**Chaperone protein ClpB (clpA), Helicobacter pylori [Q9ZN31]**

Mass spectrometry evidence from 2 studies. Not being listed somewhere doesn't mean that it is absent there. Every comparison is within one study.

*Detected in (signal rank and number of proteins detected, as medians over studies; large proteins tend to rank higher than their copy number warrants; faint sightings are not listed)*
cultured cells [rank 1600 of 2800 (1 study)]

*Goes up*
shaving supernatant of live Helicobacter pylori strain J99 cells; trypsin shaving vs no trypsin, 10 min, unfixed cells: 3-fold (n=4)
shaving supernatant of live Helicobacter pylori strain J99 cells; trypsin shaving vs no trypsin, 20 min, unfixed cells: 2.6-fold (n=4)
shaving supernatant of live Helicobacter pylori strain J99 cells; trypsin shaving vs no trypsin, 30 min, unfixed cells: 1.9-fold (n=4)